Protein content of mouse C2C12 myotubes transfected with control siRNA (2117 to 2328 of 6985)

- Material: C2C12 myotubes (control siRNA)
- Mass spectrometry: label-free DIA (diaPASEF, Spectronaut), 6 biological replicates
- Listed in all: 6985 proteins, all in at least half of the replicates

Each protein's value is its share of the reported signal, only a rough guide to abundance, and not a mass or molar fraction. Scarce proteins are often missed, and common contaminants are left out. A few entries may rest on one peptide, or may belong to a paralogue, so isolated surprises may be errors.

| rank | gene name | protein name | abundance (ppm) | seen in |
| --- | --- | --- | --- | --- |
| 2117 | Pgam5 | Serine/threonine-protein phosphatase PGAM5, mitochondrial | 73 | 6/6 |
| 2118 | Pef1 | Peflin | 73 | 6/6 |
| 2119 | Prkaca | cAMP-dependent protein kinase catalytic subunit alpha | 73 | 6/6 |
| 2120 | Trio | Triple functional domain protein | 73 | 6/6 |
| 2121 | Gpt | Alanine aminotransferase 1 | 73 | 6/6 |
| 2122 | Cnot1 | CCR4-NOT transcription complex subunit 1 | 73 | 6/6 |
| 2123 | Slc4a7 | Anion exchange protein | 73 | 6/6 |
| 2124 | Parp1 | Poly [ADP-ribose] polymerase | 73 | 6/6 |
| 2125 | Dnajb12 | DnaJ homolog subfamily B member 12 | 72 | 6/6 |
| 2126 | Sec61a2 | Protein transport protein Sec61 subunit alpha isoform 2 | 72 | 6/6 |
| 2127 | Hnrnpul1 | Heterogeneous nuclear ribonucleoprotein U-like protein 1 | 72 | 6/6 |
| 2128 | Uap1 | UDP-N-acetylhexosamine pyrophosphorylase | 72 | 6/6 |
| 2129 | Tmem14c | Transmembrane protein 14C | 72 | 6/6 |
| 2130 | Ndufa1 | NADH dehydrogenase [ubiquinone] 1 alpha subcomplex subunit 1 | 72 | 6/6 |
| 2131 | Tbrg4 | FAST kinase domain-containing protein 4 | 72 | 6/6 |
| 2132 | Tex264 | Testis-expressed protein 264 homolog | 72 | 6/6 |
| 2133 | Vps33a | Vacuolar protein sorting-associated protein 33A | 72 | 6/6 |
| 2134 | Anp32e | Acidic leucine-rich nuclear phosphoprotein 32 family member E | 72 | 6/6 |
| 2135 | Fyco1 | FYVE and coiled-coil domain-containing protein 1 | 72 | 6/6 |
| 2136 | Nuak1 | NUAK family SNF1-like kinase 1 | 72 | 6/6 |
| 2137 | Polr2c | DNA-directed RNA polymerase II subunit RPB3 | 72 | 6/6 |
| 2138 | Fam20b | Glycosaminoglycan xylosylkinase | 72 | 6/6 |
| 2139 | E0CYV9 | Uncharacterized protein C4orf54 homolog | 72 | 6/6 |
| 2140 | Snw1 | SNW domain-containing protein 1 | 72 | 6/6 |
| 2141 | Cad | Multifunctional protein CAD | 71 | 6/6 |
| 2142 | Bcs1l | Mitochondrial chaperone BCS1 | 71 | 6/6 |
| 2143 | Ppp1r7 | Protein phosphatase 1 regulatory subunit 7 | 71 | 6/6 |
| 2144 | Tacc1 | Transforming acidic coiled-coil-containing protein 1 | 71 | 6/6 |
| 2145 | Ufl1 | E3 UFM1-protein ligase 1 | 71 | 6/6 |
| 2146 | Txnrd2 | Thioredoxin reductase 2, mitochondrial | 71 | 6/6 |
| 2147 | Snx25 | Sorting nexin-25 | 71 | 6/6 |
| 2148 | Rnmt | mRNA cap guanine-N(7) methyltransferase | 71 | 6/6 |
| 2149 | Mrpl21 | Large ribosomal subunit protein bL21m | 71 | 6/6 |
| 2150 | Dnajb4 | DnaJ homolog subfamily B member 4 | 71 | 6/6 |
| 2151 | Sbk2 | Serine/threonine-protein kinase SBK2 | 71 | 6/6 |
| 2152 | Gcn1 | Stalled ribosome sensor GCN1 | 71 | 6/6 |
| 2153 | Fbn1 | Fibrillin-1 | 71 | 6/6 |
| 2154 | Gbf1 | Golgi-specific brefeldin A-resistance guanine nucleotide exchange factor 1 | 71 | 6/6 |
| 2155 | Znf207 | BUB3-interacting and GLEBS motif-containing protein ZNF207 | 71 | 6/6 |
| 2156 | Ahcyl2 | Putative adenosylhomocysteinase 3 | 71 | 6/6 |
| 2157 | Cpne1 | Copine-1 | 71 | 6/6 |
| 2158 | Mcm3 | DNA replication licensing factor MCM3 | 71 | 6/6 |
| 2159 | Nup54 | Nuclear pore complex protein Nup54 | 71 | 6/6 |
| 2160 | Snx6 | Sorting nexin-6 | 71 | 6/6 |
| 2161 | Golga3 | Golgin subfamily A member 3 | 70 | 6/6 |
| 2162 | Ptgs1 | Prostaglandin G/H synthase 1 | 70 | 6/6 |
| 2163 | Ugp2 | UTP--glucose-1-phosphate uridylyltransferase | 70 | 6/6 |
| 2164 | Ddrgk1 | DDRGK domain-containing protein 1 | 70 | 6/6 |
| 2165 | Slmap | Sarcolemmal membrane-associated protein | 70 | 6/6 |
| 2166 | Mrpl23 | Large ribosomal subunit protein uL23m | 70 | 6/6 |
| 2167 | Myadm | Myeloid-associated differentiation marker | 70 | 6/6 |
| 2168 | Abi1 | Abl interactor 1 | 70 | 6/6 |
| 2169 | Edf1 | Endothelial differentiation-related factor 1 | 70 | 6/6 |
| 2170 | G6pdx | Glucose-6-phosphate 1-dehydrogenase X | 70 | 6/6 |
| 2171 | Cpsf2 | Cleavage and polyadenylation specificity factor subunit 2 | 70 | 6/6 |
| 2172 | Ctr9 | RNA polymerase-associated protein CTR9 homolog | 70 | 6/6 |
| 2173 | Lbr | Delta(14)-sterol reductase LBR | 70 | 6/6 |
| 2174 | Sorbs3 | Sorbs3 protein | 70 | 6/6 |
| 2175 | Lamc1 | Laminin subunit gamma-1 | 70 | 6/6 |
| 2176 | Lsm4 | U6 snRNA-associated Sm-like protein LSm4 | 70 | 6/6 |
| 2177 | Nol6 | Nucleolar protein 6 | 70 | 6/6 |
| 2178 | Dhrs4 | Dehydrogenase/reductase SDR family member 4 | 70 | 6/6 |
| 2179 | Pgs1 | CDP-diacylglycerol--glycerol-3-phosphate 3-phosphatidyltransferase, mitochondrial | 70 | 6/6 |
| 2180 | Dynlt1 | Dynein light chain Tctex-type 1 | 70 | 6/6 |
| 2181 | Lancl1 | Glutathione S-transferase LANCL1 | 70 | 6/6 |
| 2182 | Smpd4 | Sphingomyelin phosphodiesterase 4 | 70 | 6/6 |
| 2183 | Mcm6 | DNA replication licensing factor MCM6 | 70 | 6/6 |
| 2184 | Mrpl14 | Large ribosomal subunit protein uL14m | 70 | 6/6 |
| 2185 | Mrps16 | Small ribosomal subunit protein bS16m | 70 | 6/6 |
| 2186 | Q8VE95 | UPF0598 protein C8orf82 homolog | 69 | 6/6 |
| 2187 | Ncoa5 | Nuclear receptor coactivator 5 | 69 | 6/6 |
| 2188 | Usp15 | Ubiquitin carboxyl-terminal hydrolase 15 | 69 | 6/6 |
| 2189 | Ube3a | Ubiquitin-protein ligase E3A | 69 | 6/6 |
| 2190 | Sel1l | Protein sel-1 homolog 1 | 69 | 6/6 |
| 2191 | Tmem230 | Transmembrane protein 230 | 69 | 6/6 |
| 2192 | Mrto4 | mRNA turnover protein 4 homolog | 69 | 6/6 |
| 2193 | Ptp4a2 | Protein tyrosine phosphatase type IVA 2 | 69 | 6/6 |
| 2194 | Ddx24 | ATP-dependent RNA helicase DDX24 | 69 | 6/6 |
| 2195 | Sec16a | Protein transport protein Sec16A | 69 | 6/6 |
| 2196 | Pnn | Pinin | 69 | 6/6 |
| 2197 | Samd4a | Protein Smaug homolog 1 | 69 | 6/6 |
| 2198 | Cul3 | Cullin-3 | 69 | 6/6 |
| 2199 | Mrrf | Ribosome-recycling factor, mitochondrial | 69 | 6/6 |
| 2200 | Paip1 | Polyadenylate-binding protein-interacting protein 1 | 69 | 6/6 |
| 2201 | Dnajb1 | DnaJ homolog subfamily B member 1 | 69 | 6/6 |
| 2202 | Tnpo2 | Transportin-2 | 69 | 6/6 |
| 2203 | Smarca2 | SWI/SNF-related matrix-associated actin-dependent regulator of chromatin subfamily A member 2 | 69 | 6/6 |
| 2204 | Kdelr2 | ER lumen protein-retaining receptor 2 | 69 | 6/6 |
| 2205 | Prpf38b | Pre-mRNA-splicing factor 38B | 69 | 6/6 |
| 2206 | Myl2 | Myosin regulatory light chain 2, ventricular/cardiac muscle isoform | 69 | 6/6 |
| 2207 | Surf1 | Surfeit locus protein 1 | 69 | 6/6 |
| 2208 | Rtn4ip1 | NAD(P)H oxidoreductase RTN4IP1, mitochondrial | 68 | 6/6 |
| 2209 | Abhd10 | Palmitoyl-protein thioesterase ABHD10, mitochondrial | 68 | 6/6 |
| 2210 | Isy1 | Pre-mRNA-splicing factor ISY1 homolog | 68 | 6/6 |
| 2211 | Pdk2 | [Pyruvate dehydrogenase (acetyl-transferring)] kinase isozyme 2, mitochondrial | 68 | 6/6 |
| 2212 | Parl | Presenilin-associated rhomboid-like protein, mitochondrial | 68 | 6/6 |
| 2213 | Galnt1 | Polypeptide N-acetylgalactosaminyltransferase 1 | 68 | 6/6 |
| 2214 | Thnsl1 | Threonine synthase-like 1 | 68 | 6/6 |
| 2215 | Ccdc90b | Coiled-coil domain-containing protein 90B, mitochondrial | 68 | 6/6 |
| 2216 | Szrd1 | SUZ RNA-binding domain-containing | 68 | 5/6 |
| 2217 | Tns1 | Tensin 1 | 68 | 6/6 |
| 2218 | Ptk7 | Inactive tyrosine-protein kinase 7 | 68 | 6/6 |
| 2219 | Srp9 | Signal recognition particle 9 kDa protein | 68 | 6/6 |
| 2220 | Lars2 | Probable leucine--tRNA ligase, mitochondrial | 68 | 6/6 |
| 2221 | Tpd52 | Tumor protein D52 | 68 | 6/6 |
| 2222 | Wdr77 | Methylosome protein WDR77 | 68 | 6/6 |
| 2223 | Aup1 | Lipid droplet-regulating VLDL assembly factor AUP1 | 68 | 6/6 |
| 2224 | Mcm4 | DNA replication licensing factor MCM4 | 68 | 6/6 |
| 2225 | Dnm1l | Dynamin-1-like protein | 68 | 6/6 |
| 2226 | Vps25 | Vacuolar protein-sorting-associated protein 25 | 68 | 6/6 |
| 2227 | Mbnl2 | Muscleblind-like protein 2 | 68 | 6/6 |
| 2228 | Copg2 | Coatomer subunit gamma-2 | 68 | 6/6 |
| 2229 | Iscu | Iron-sulfur cluster assembly enzyme ISCU | 68 | 6/6 |
| 2230 | Cemip2 | Cell surface hyaluronidase | 68 | 6/6 |
| 2231 | Rpp30 | Ribonuclease P protein subunit p30 | 68 | 6/6 |
| 2232 | Cspg4 | Chondroitin sulfate proteoglycan 4 | 67 | 6/6 |
| 2233 | P10404 | MLV-related proviral Env polyprotein | 67 | 6/6 |
| 2234 | Rbm3 | RNA-binding protein 3 | 67 | 6/6 |
| 2235 | Mettl7a1 | Methyltransferase-like 7A1 | 67 | 6/6 |
| 2236 | Tsg101 | Tumor susceptibility gene 101 protein | 67 | 6/6 |
| 2237 | Washc5 | WASH complex subunit 5 | 67 | 6/6 |
| 2238 | Dnajc7 | DnaJ homolog subfamily C member 7 | 67 | 6/6 |
| 2239 | Ei24 | Etoposide-induced protein 2.4 | 67 | 6/6 |
| 2240 | Syne3 | Nesprin-3 | 67 | 6/6 |
| 2241 | Llgl1 | Lethal(2) giant larvae protein homolog 1 | 67 | 6/6 |
| 2242 | Prmt5 | Protein arginine N-methyltransferase 5 | 67 | 6/6 |
| 2243 | Gpaa1 | GPI-anchor transamidase component GPAA1 | 67 | 6/6 |
| 2244 | Rdh11 | Retinol dehydrogenase 11 | 67 | 6/6 |
| 2245 | Acsf3 | Malonate--CoA ligase ACSF3, mitochondrial | 67 | 6/6 |
| 2246 | Mtpn | Myotrophin | 67 | 6/6 |
| 2247 | Agpat5 | 1-acyl-sn-glycerol-3-phosphate acyltransferase epsilon | 67 | 6/6 |
| 2248 | Mrps5 | Small ribosomal subunit protein uS5m | 67 | 6/6 |
| 2249 | Sart1 | U4/U6.U5 tri-snRNP-associated protein 1 | 67 | 6/6 |
| 2250 | Ankle2 | Ankyrin repeat and LEM domain-containing protein 2 | 67 | 6/6 |
| 2251 | Cnp | 2',3'-cyclic-nucleotide 3'-phosphodiesterase | 67 | 6/6 |
| 2252 | Skic8 | Superkiller complex protein 8 | 66 | 6/6 |
| 2253 | Nfix | Nuclear factor 1 X-type | 66 | 6/6 |
| 2254 | Mia3 | Transport and Golgi organization protein 1 homolog | 66 | 6/6 |
| 2255 | Nubpl | Iron-sulfur cluster transfer protein NUBPL | 66 | 6/6 |
| 2256 | Cnpy4 | Protein canopy homolog 4 | 66 | 6/6 |
| 2257 | Ndufaf4 | NADH dehydrogenase [ubiquinone] 1 alpha subcomplex assembly factor 4 | 66 | 6/6 |
| 2258 | Fitm2 | Acyl-coenzyme A diphosphatase FITM2 | 66 | 6/6 |
| 2259 | Pnpt1 | Polyribonucleotide nucleotidyltransferase 1, mitochondrial | 66 | 6/6 |
| 2260 | Crkl | Crk-like protein | 66 | 6/6 |
| 2261 | Cd47 | Leukocyte surface antigen CD47 | 66 | 6/6 |
| 2262 | Septin8 | Septin-8 | 66 | 6/6 |
| 2263 | Mprip | Myosin phosphatase Rho-interacting protein | 66 | 6/6 |
| 2264 | Usp9x | Ubiquitin carboxyl-terminal hydrolase 9X | 66 | 6/6 |
| 2265 | Pdxdc1 | Pyridoxal-dependent decarboxylase domain-containing protein 1 | 66 | 6/6 |
| 2266 | Csnk2a2 | Casein kinase II subunit alpha' | 66 | 6/6 |
| 2267 | Gm21992 | Predicted gene 21992 | 66 | 6/6 |
| 2268 | Golga4 | Golgin subfamily A member 4 | 66 | 6/6 |
| 2269 | Herc6 | E3 ISG15--protein ligase Herc6 | 66 | 6/6 |
| 2270 | Picalm | Phosphatidylinositol-binding clathrin assembly protein | 66 | 6/6 |
| 2271 | Adam10 | Disintegrin and metalloproteinase domain-containing protein 10 | 66 | 6/6 |
| 2272 | Bcas2 | Pre-mRNA-splicing factor SPF27 | 65 | 6/6 |
| 2273 | Mre11 | Double-strand break repair protein MRE11 | 65 | 6/6 |
| 2274 | Commd3 | COMM domain-containing protein 3 | 65 | 6/6 |
| 2275 | Ctps1 | CTP synthase 1 | 65 | 6/6 |
| 2276 | Steap3 | Metalloreductase STEAP3 | 65 | 6/6 |
| 2277 | Impdh2 | Inosine-5'-monophosphate dehydrogenase 2 | 65 | 6/6 |
| 2278 | Cpsf1 | Cleavage and polyadenylation specificity factor subunit 1 | 65 | 6/6 |
| 2279 | Cd200 | OX-2 membrane glycoprotein | 65 | 6/6 |
| 2280 | Rab12 | Ras-related protein Rab-12 | 65 | 6/6 |
| 2281 | Comt | Catechol O-methyltransferase | 65 | 6/6 |
| 2282 | Kpna6 | Importin subunit alpha-7 | 65 | 6/6 |
| 2283 | Cpd | Carboxypeptidase D | 65 | 6/6 |
| 2284 | Rars2 | Probable arginine--tRNA ligase, mitochondrial | 65 | 6/6 |
| 2285 | Strn4 | Striatin-4 | 65 | 6/6 |
| 2286 | Mapre3 | Microtubule-associated protein RP/EB family member 3 | 65 | 6/6 |
| 2287 | Tmem106b | Transmembrane protein 106B | 65 | 6/6 |
| 2288 | Dhcr7 | 7-dehydrocholesterol reductase | 65 | 6/6 |
| 2289 | Slc25a10 | Mitochondrial dicarboxylate carrier | 65 | 6/6 |
| 2290 | Psme2 | Proteasome activator complex subunit 2 | 64 | 6/6 |
| 2291 | Cdc16 | Cell division cycle protein 16 homolog | 64 | 6/6 |
| 2292 | Cd2bp2 | CD2 antigen cytoplasmic tail-binding protein 2 | 64 | 6/6 |
| 2293 | Pdcd10 | Programmed cell death protein 10 | 64 | 6/6 |
| 2294 | Dpep1 | Dipeptidase 1 | 64 | 6/6 |
| 2295 | Rbm10 | RNA-binding protein 10 | 64 | 6/6 |
| 2296 | Micos13 | MICOS complex subunit MIC13 | 64 | 6/6 |
| 2297 | Mospd2 | Motile sperm domain-containing protein 2 | 64 | 6/6 |
| 2298 | Htra1 | Serine protease HTRA1 | 64 | 6/6 |
| 2299 | Slc38a9 | Neutral amino acid transporter 9 | 64 | 6/6 |
| 2300 | Dynll1 | Dynein light chain 1, cytoplasmic | 64 | 6/6 |
| 2301 | Gar1 | H/ACA ribonucleoprotein complex subunit 1 | 64 | 6/6 |
| 2302 | Dap3 | Small ribosomal subunit protein mS29 | 64 | 6/6 |
| 2303 | Tomm6 | Mitochondrial import receptor subunit TOM6 homolog | 64 | 6/6 |
| 2304 | Igfbp6 | Insulin-like growth factor-binding protein 6 | 64 | 6/6 |
| 2305 | Mrpl40 | Large ribosomal subunit protein mL40 | 64 | 6/6 |
| 2306 | Mcfd2 | Multiple coagulation factor deficiency protein 2 homolog | 64 | 6/6 |
| 2307 | Dhx30 | ATP-dependent RNA helicase DHX30 | 63 | 6/6 |
| 2308 | Pon1 | Serum paraoxonase/arylesterase 1 | 63 | 6/6 |
| 2309 | Vcam1 | Vascular cell adhesion protein 1 | 63 | 6/6 |
| 2310 | Ccdc124 | Coiled-coil domain-containing protein 124 | 63 | 6/6 |
| 2311 | Arhgap39 | Rho GTPase-activating protein 39 | 63 | 6/6 |
| 2312 | Rreb1 | Ras-responsive element-binding protein 1 | 63 | 6/6 |
| 2313 | Rpa2 | Replication protein A 32 kDa subunit | 63 | 6/6 |
| 2314 | Zfp638 | Zinc finger protein 638 | 63 | 6/6 |
| 2315 | Nup133 | Nuclear pore complex protein Nup133 | 63 | 6/6 |
| 2316 | Sbf1 | Myotubularin-related protein 5 | 63 | 6/6 |
| 2317 | Ephb3 | Ephrin type-B receptor 3 | 63 | 6/6 |
| 2318 | Lzic | Protein LZIC | 63 | 6/6 |
| 2319 | Stxbp3 | Syntaxin-binding protein 3 | 63 | 6/6 |
| 2320 | Tars2 | Threonine--tRNA ligase, mitochondrial | 63 | 6/6 |
| 2321 | Eif4g3 | Eukaryotic translation initiation factor 4 gamma 3 | 63 | 6/6 |
| 2322 | Ecm1 | Extracellular matrix protein 1 | 63 | 6/6 |
| 2323 | Chmp4b | Charged multivesicular body protein 4b | 63 | 6/6 |
| 2324 | Hprt1 | Hypoxanthine-guanine phosphoribosyltransferase | 63 | 6/6 |
| 2325 | Ptpmt1 | Phosphatidylglycerophosphatase and protein-tyrosine phosphatase 1 | 63 | 6/6 |
| 2326 | Las1l | Ribosomal biogenesis protein LAS1L | 63 | 6/6 |
| 2327 | Paf1 | RNA polymerase II-associated factor 1 homolog | 63 | 6/6 |
| 2328 | Me1 | NADP-dependent malic enzyme | 63 | 6/6 |